FTN_0861 (Aminotransferase class I/classII large domain-containing protein) in Francisella tularensis

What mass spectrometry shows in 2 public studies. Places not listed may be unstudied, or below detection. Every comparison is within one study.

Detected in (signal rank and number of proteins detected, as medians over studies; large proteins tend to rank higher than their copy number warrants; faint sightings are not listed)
  cultured cells; rank 150 of 1300 (1 study)

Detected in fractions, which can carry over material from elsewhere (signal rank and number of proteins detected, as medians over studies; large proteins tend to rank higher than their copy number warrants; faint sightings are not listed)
  cultured cells, membranes; rank 110 of 1100 (1 study)

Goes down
  membrane-enriched fraction of Francisella tularensis subsp. novicida U112 cultures; lpxL null mutant vs wild type, both at 21 °C: 1.9× (n=3)
  membrane-enriched fraction of Francisella tularensis subsp. novicida U112 cultures; lpxL null mutant vs wild type, both at 37 °C: 1.8× (n=3)